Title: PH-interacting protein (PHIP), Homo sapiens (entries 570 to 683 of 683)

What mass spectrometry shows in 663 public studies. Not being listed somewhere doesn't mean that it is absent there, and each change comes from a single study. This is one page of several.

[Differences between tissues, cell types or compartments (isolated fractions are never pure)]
- foreskin fibroblasts vs HS980 embryonic stem cells [Homo sapiens]: 1.6× lower (n=3)
- nuclear vs cytoplasmic fraction, mock-infected [Homo sapiens foreskin fibroblasts]: quantified only in Nucleus mock (n=3)
- nuclear fraction vs cytoplasmic fraction [Homo sapiens HEK293F cells]: quantified only in nucleus input (n=4)
- HT-29 cells vs iPSCs [Homo sapiens]: 1.4× lower (n=3)
- HUVECs vs iPSCs [Homo sapiens]: 16× lower (n=3)
- KURAMOCHI vs OVSAHO cells [Homo sapiens]: 1.8× higher (n=6)
- CD44-negative GLAST-negative oligodendrocyte-like cells vs CD44-positive GLAST-positive astrocyte-like cells [sorted cells of the IDH1-mutant astrocytoma-derived line LGG275 after growth factor withdrawal]: 2.3× higher (n=3)
- liver sinusoidal endothelial cells vs hepatocytes [Homo sapiens]: 4.1× higher (n=3)
- nucleus vs whole cell input [human neural stem cells]: 16× higher (n=4)
- nucleus vs cytosol [human neural stem cells]: 39× higher (n=4)
- hSYN1::dTomato+ neurons vs SOX2::EGFP+ progenitors at day 60 [Homo sapiens]: 2× lower (n=3)
- hSYN1::dTomato+ neurons vs SOX2::EGFP+ progenitors at day 90 [Homo sapiens]: 1.6× lower (n=3)
- SCC-25 cells vs HSC-6 cells [Homo sapiens]: 1.8× lower (n=3)
- type II vs type I fibers, before training [Homo sapiens skeletal muscle]: 1.5× lower (n=12)

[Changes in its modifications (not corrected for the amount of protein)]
- K1322 acetylation (Q8WWQ0): HDAC3 knockout with catalytically inactive HDAC3 vs wild type [human HAP1 cells]: 1.3× higher (n=3)
- K1399 acetylation (Q8WWQ0): MS-275 (3 µM, 24 h) vs untreated [human HAP1 cells]: 1.7× higher (n=3)
- K1399 acetylation (Q8WWQ0): catalytically inactive HDAC3 transgene vs wild type [human HAP1 cells]: 2.3× higher (n=3)
- K1399 acetylation (Q8WWQ0): HDAC2 knockout with catalytically inactive HDAC2 vs wild type [human HAP1 cells]: 2.3× higher (n=3)
- K1399 acetylation (Q8WWQ0): HDAC3 knockout with catalytically inactive HDAC3 vs wild type [human HAP1 cells]: 2.8× higher (n=3)
- S1281 phosphorylation (Q8WWQ0): 1 day vs 0 min of differentiation [human pluripotent stem cells differentiating into cerebral organoids]: 1.3× lower (n=4)
- S1281 and/or S1283 phosphorylation (Q8WWQ0): z-VAD-FMK added to carfilzomib vs carfilzomib alone [human MM.1S multiple myeloma cells]: 1.7× lower (n=3)
- S1281 and/or S1283 phosphorylation (Q8WWQ0): cisplatin for 24 h vs untreated, V5 control cells [human OVCAR5 ovarian cancer cells]: 2× higher (n=4)
- S1281 and/or S1283 phosphorylation (Q8WWQ0): cisplatin for 24 h vs untreated, V5-CT45 cells [human OVCAR5 ovarian cancer cells]: 2.1× higher (n=4)
- S1281 and/or S1283 phosphorylation (Q8WWQ0): USP7 inhibitor (2 h) vs untreated [human retinal pigment epithelial cells]: 1.3× lower (n=3)
- S1281 and/or S1283 phosphorylation (Q8WWQ0): okadaic acid vs untreated [human retinal pigment epithelial cells]: 1.5× lower (n=3)
- S1283 phosphorylation (Q8WWQ0): MRTX1257 (24 h) vs DMSO [human MIA PaCa-2 pancreatic cancer cells]: 1.8× higher (n=4)
- S1283 phosphorylation (Q8WWQ0): MRTX1257 (72 h) vs DMSO [human SW837 colorectal cancer cells]: 2× higher (n=4)
- S1296 phosphorylation (Q8WWQ0): copanlisib plus subasumstat (24 h) vs vehicle control (24 h) [human pancreatic ductal adenocarcinoma cells]: 3× lower (n=3)
- S1315 phosphorylation (Q8WWQ0): hypoxia and glucose deprivation vs normoxia and glucose-replete [human 5637 bladder cancer cells]: 3× higher (n=3)
- S1315 phosphorylation (Q8WWQ0): HBSS starvation (1 h) vs fed DMEM [human A549 cells]: 3× higher (n=6)
- S1315 phosphorylation (Q8WWQ0): 30 min anti-IgM stimulation vs unstimulated, both with DMSO solvent [human BL-2 Burkitt lymphoma cells]: 2.8× higher (n=2)
- S1315 phosphorylation (Q8WWQ0): 10% serum (10 min) vs untreated [human BT-474 cells]: 2.7× higher (n=4)
- S1315 phosphorylation (Q8WWQ0): 10% serum (10 min) vs untreated [human cardiac myocytes (HCM) in culture]: 2.5× higher (n=4)
- S1315 phosphorylation (Q8WWQ0): 10% serum (10 min) vs untreated [human DLD-1 cells]: 2.4× higher (n=4)
- S1315 phosphorylation (Q8WWQ0): 10% serum (10 min) vs untreated [human HaCaT cells]: 3.8× higher (n=4)
- S1315 phosphorylation (Q8WWQ0): activation for 15 min vs unstimulated [human Jurkat T cells]: 3.9× higher (n=3)
- S1315 phosphorylation (Q8WWQ0): EGF 5 nM (10 min) vs unstimulated in LTED cells [human MCF7 breast cancer cells]: 9.3× higher (n=3)
- S1315 phosphorylation (Q8WWQ0): cisplatin for 24 h vs untreated, V5-CT45 cells [human OVCAR5 ovarian cancer cells]: 1.7× lower (n=4)
- S1315 phosphorylation (Q8WWQ0): vvDD-IL2 vaccinia virus infection vs mock [human PANC-1 pancreatic carcinoma cells]: 1.7× higher (n=4)
- S1315 phosphorylation (Q8WWQ0): okadaic acid vs untreated [human retinal pigment epithelial cells]: 2.1× higher (n=3)
- S1315 phosphorylation (Q8WWQ0): DYRK1A(WT)-SFB overexpression vs parental [human RPE-1 retinal pigment epithelial cells]: 2.2× lower (n=4)
- S1315 phosphorylation (Q8WWQ0): kinase-dead DYRK1A(K188R)-SFB vs wild-type DYRK1A-SFB overexpression [human RPE-1 retinal pigment epithelial cells]: 2× higher (n=4)
- S1315 phosphorylation (Q8WWQ0): trametinib plus gefitinib pretreatment vs no inhibitor, both stimulated with BDNF for 45 min [human SH-SY5Y neuroblastoma cells stably expressing TrkB]: 2.5× lower (n=3)
- S1315 phosphorylation (Q8WWQ0): SCF (8 min) vs untreated [human skin-derived mast cells cultured from skin]: 2.9× higher (n=3)
- S1315 phosphorylation (Q8WWQ0): SCF (30 min) vs untreated [human skin-derived mast cells cultured from skin]: 11× higher (n=3)
- S1315 phosphorylation (Q8WWQ0): SCF (8 min) vs untreated [human skin-derived mast cells cultured from foreskin tissue]: 8.7× higher (n=3)
- S1315 phosphorylation (Q8WWQ0): SCF (30 min) vs untreated [human skin-derived mast cells cultured from foreskin tissue]: 11× higher (n=3)
- S1315 phosphorylation (Q8WWQ0): 4 days vs 0 min of differentiation [human pluripotent stem cells differentiating into cerebral organoids]: 1.6× higher (n=4)
- S1315 phosphorylation (Q8WWQ0): additional 10% serum (10 min) vs untreated [human SU-DHL-4 cells]: 2.7× higher (n=4)
- S1315 phosphorylation (Q8WWQ0): lipid-tethered Siglec-9 glycopolypeptide vs vehicle, both with LPS for 5 min [CMAS knockout THP-1 macrophages stimulated with LPS]: 3× higher (n=3)
- S1449 phosphorylation (Q8WWQ0): 10% serum (10 min) vs untreated [human HaCaT cells]: 10× higher (n=4)
- S1457 phosphorylation (Q8WWQ0): 8 days vs 0 min of differentiation [human pluripotent stem cells differentiating into cerebral organoids]: 2.4× lower (n=4)
- S1500 phosphorylation (Q8WWQ0): copanlisib plus subasumstat (24 h) vs vehicle control (24 h) [human pancreatic ductal adenocarcinoma cells]: 2.3× lower (n=3)
- S1502 phosphorylation (Q8WWQ0): 8 days vs 0 min of differentiation [human pluripotent stem cells differentiating into cerebral organoids]: 1.4× lower (n=4)
- S1651 phosphorylation (Q8WWQ0): 30 min anti-IgM stimulation vs unstimulated, both with DMSO solvent [human BL-2 Burkitt lymphoma cells]: 1.5× lower (n=2)
- S1651 phosphorylation (Q8WWQ0): 10% serum (10 min) vs untreated [human BT-474 cells]: 3.2× higher (n=4)
- S1734 phosphorylation (Q8WWQ0): 30 min anti-IgM stimulation vs unstimulated, both with DMSO solvent [human BL-2 Burkitt lymphoma cells]: 2.3× lower (n=2)
- S1734 phosphorylation (Q8WWQ0): 8 days vs 0 min of differentiation [human pluripotent stem cells differentiating into cerebral organoids]: 1.3× lower (n=4)
- S1762 phosphorylation (Q8WWQ0): 30 min anti-IgM stimulation vs unstimulated, both with DMSO solvent [human BL-2 Burkitt lymphoma cells]: 1.6× lower (n=2)
- S1783 phosphorylation (Q8WWQ0): CT45 siRNA vs control siRNA, untreated [human 59M ovarian cancer cells]: 1.7× lower (n=4)
- S1783 phosphorylation (Q8WWQ0): SARS-CoV-2 infection (24 h) vs mock [human A549-ACE2 cells]: 2.5× higher (n=3)
- S1783 phosphorylation (Q8WWQ0): activation for 6 h vs unstimulated [human Jurkat T cells]: 1.9× higher (n=3)
- S1783 phosphorylation (Q8WWQ0): okadaic acid vs untreated [human retinal pigment epithelial cells]: 1.7× lower (n=3)
- S1783 phosphorylation (Q8WWQ0): 4 days vs 0 min of differentiation [human pluripotent stem cells differentiating into cerebral organoids]: 1.4× higher (n=4)
- S1796 phosphorylation (Q8WWQ0): 10% serum (10 min) vs untreated [human HaCaT cells]: 2.4× higher (n=4)
- S671 phosphorylation (Q8WWQ0): additional 10% serum (10 min) vs untreated [human SU-DHL-4 cells]: 3.2× higher (n=4)
- S674 phosphorylation (Q8WWQ0): 10% serum (10 min) vs untreated [human BT-474 cells]: 4.4× higher (n=4)
- S674 phosphorylation (Q8WWQ0): 10% serum (10 min) vs untreated [human cardiac myocytes (HCM) in culture]: 3× higher (n=4)
- S674 phosphorylation (Q8WWQ0): 10% serum (10 min) vs untreated [human DLD-1 cells]: 120× higher (n=4)
- S674 phosphorylation (Q8WWQ0): Humanin (200 nM, 12 h) vs untreated [patient-derived glioblastoma stem-like cells grown in culture]: 2.6× lower (n=3)
- S674 phosphorylation (Q8WWQ0): 10% serum (10 min) vs untreated [human HaCaT cells]: 380× higher (n=4)
- S674 phosphorylation (Q8WWQ0): Salmonella infection for 2 h vs 30 min [human HCT116 cells]: 1.7× lower (n=3)
- S674 phosphorylation (Q8WWQ0): 10% serum (10 min) vs untreated [human HepG2 cells]: 4.4× higher (n=4)
- S674 phosphorylation (Q8WWQ0): activation for 15 min vs unstimulated [human Jurkat T cells]: 5.9× higher (n=3)
- S674 phosphorylation (Q8WWQ0): activation for 6 h vs unstimulated [human Jurkat T cells]: 2.2× higher (n=3)
- S674 phosphorylation (Q8WWQ0): activation for 18 h vs unstimulated [human Jurkat T cells]: 3.2× higher (n=3)
- S674 phosphorylation (Q8WWQ0): 10% serum (10 min) vs untreated [human MIA PaCa-2 cells]: 2.6× higher (n=4)
- S674 phosphorylation (Q8WWQ0): 10% serum (10 min) vs untreated [human ML-1 cells]: 2.5× higher (n=4)
- S674 phosphorylation (Q8WWQ0): DYRK1A(WT)-SFB overexpression vs parental [human RPE-1 retinal pigment epithelial cells]: 1.8× lower (n=4)
- S674 phosphorylation (Q8WWQ0): kinase-dead DYRK1A(K188R)-SFB vs wild-type DYRK1A-SFB overexpression [human RPE-1 retinal pigment epithelial cells]: 1.9× higher (n=4)
- S674 phosphorylation (Q8WWQ0): additional 10% serum (10 min) vs untreated [human SU-DHL-4 cells]: 2.2× higher (n=4)
- S674 phosphorylation (Q8WWQ0): LB-100 (4 µM, 12 h) vs untreated [human SW-480 colorectal adenocarcinoma cells]: 1.7× higher (n=4)
- S677 phosphorylation (Q8WWQ0): trametinib (1 µM, 2 h) vs DMSO [human WM239a melanoma cells stably expressing BRAF V600E]: 8.2× lower (n=4)
- S683 phosphorylation (Q8WWQ0): 10% serum (10 min) vs untreated [human cardiac myocytes (HCM) in culture]: 12× lower (n=4)
- S683 phosphorylation (Q8WWQ0): 10% serum (10 min) vs untreated [human DLD-1 cells]: 2.1× lower (n=4)
- S692 phosphorylation (Q8WWQ0): HBSS starvation (1 h) vs fed DMEM [human A549 cells]: 2.2× lower (n=6)
- S692 phosphorylation (Q8WWQ0): MRTX1257 (24 h) vs DMSO [human MIA PaCa-2 pancreatic cancer cells]: 1.8× lower (n=4)
- S692 phosphorylation (Q8WWQ0): copanlisib (24 h) vs vehicle control (24 h) [human pancreatic ductal adenocarcinoma cells]: 2.3× lower (n=3)
- S692 phosphorylation (Q8WWQ0): copanlisib plus subasumstat (24 h) vs vehicle control (24 h) [human pancreatic ductal adenocarcinoma cells]: 2.5× lower (n=3)
- S692 phosphorylation (Q8WWQ0): USP7 inhibitor (4 h) vs untreated [human retinal pigment epithelial cells]: 1.3× lower (n=2)
- S692 phosphorylation (Q8WWQ0): okadaic acid vs untreated [human retinal pigment epithelial cells]: 3× higher (n=3)
- S692 phosphorylation (Q8WWQ0): 8 days vs 0 min of differentiation [human pluripotent stem cells differentiating into cerebral organoids]: 1.4× lower (n=4)
- S911 phosphorylation (Q8WWQ0): 30 min anti-IgM stimulation vs unstimulated, both with DMSO solvent [human BL-2 Burkitt lymphoma cells]: 1.3× lower (n=2)
- S911 phosphorylation (Q8WWQ0): MRTX1257 (24 h) vs DMSO [human NCI-H358 lung cancer cells]: 1.8× lower (n=4)
- S911 phosphorylation (Q8WWQ0): activation for 6 h vs unstimulated [human Jurkat T cells]: 1.6× higher (n=3)
- S911 phosphorylation (Q8WWQ0): MRTX1257 (24 h) vs DMSO [human MIA PaCa-2 pancreatic cancer cells]: 2× lower (n=4)
- S911 phosphorylation (Q8WWQ0): okadaic acid vs untreated [human retinal pigment epithelial cells]: 1.3× lower (n=3)
- S911 phosphorylation (Q8WWQ0): kinase-dead DYRK1A(K188R)-SFB vs wild-type DYRK1A-SFB overexpression [human RPE-1 retinal pigment epithelial cells]: 3.5× higher (n=4)
- S911 phosphorylation (Q8WWQ0): 8 days vs 0 min of differentiation [human pluripotent stem cells differentiating into cerebral organoids]: 1.5× lower (n=4)
- S911 phosphorylation (Q8WWQ0): MRTX1257 (24 h) vs DMSO [human SW837 colorectal cancer cells]: 1.3× lower (n=4)
- T1480 phosphorylation (Q8WWQ0): HBSS starvation (1 h) vs fed DMEM [human A549 cells]: 1.9× lower (n=6)
- T1480 phosphorylation (Q8WWQ0): 30 min anti-IgM stimulation vs unstimulated, both with DMSO solvent [human BL-2 Burkitt lymphoma cells]: 4.5× lower (n=2)
- T1480 phosphorylation (Q8WWQ0): MRTX1257 (24 h) vs DMSO [human NCI-H358 lung cancer cells]: 1.5× lower (n=4)
- T1480 phosphorylation (Q8WWQ0): MRTX1257 (24 h) vs DMSO [human MIA PaCa-2 pancreatic cancer cells]: 2× lower (n=4)
- T1480 phosphorylation (Q8WWQ0): cisplatin for 24 h vs untreated, V5 control cells [human OVCAR5 ovarian cancer cells]: 1.7× higher (n=4)
- T1480 phosphorylation (Q8WWQ0): cisplatin for 24 h vs untreated, V5-CT45 cells [human OVCAR5 ovarian cancer cells]: 2.9× higher (n=4)
- T1480 phosphorylation (Q8WWQ0): DYRK1A(WT)-SFB overexpression vs parental [human RPE-1 retinal pigment epithelial cells]: 4.3× lower (n=4)
- T1480 phosphorylation (Q8WWQ0): kinase-dead DYRK1A(K188R)-SFB vs wild-type DYRK1A-SFB overexpression [human RPE-1 retinal pigment epithelial cells]: 3.5× higher (n=4)
- T1480 phosphorylation (Q8WWQ0): 8 days vs 0 min of differentiation [human pluripotent stem cells differentiating into cerebral organoids]: 1.7× lower (n=4)
- T1798 phosphorylation (Q8WWQ0): 10% serum (10 min) vs untreated [human BT-474 cells]: 12× higher (n=4)
- Y1316 phosphorylation (Q8WWQ0): MRTX1257 (24 h) vs DMSO [human NCI-H358 lung cancer cells]: 2× lower (n=4)
- Y1316 phosphorylation (Q8WWQ0): MRTX1257 (72 h) vs DMSO [human NCI-H358 lung cancer cells]: 2× lower (n=4)
- Y1316 phosphorylation (Q8WWQ0): MRTX1257 (24 h) vs DMSO [human MIA PaCa-2 pancreatic cancer cells]: 1.4× lower (n=4)
- Y140 phosphorylation (Q8WWQ0): 10% serum (10 min) vs untreated [human cardiac myocytes (HCM) in culture]: 2.6× lower (n=4)